NCU04898, Cation-transporting ATPase 4 in Neurospora crassa

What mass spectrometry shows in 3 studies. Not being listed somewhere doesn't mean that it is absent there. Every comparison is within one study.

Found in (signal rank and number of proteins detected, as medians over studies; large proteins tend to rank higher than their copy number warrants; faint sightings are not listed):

- cultured cells; no. 740 of 3200 (2 studies, 620 to 860)
- mycelium; no. 860 of 3600 (1 study)
- conidia; no. 1900 of 3600 (1 study)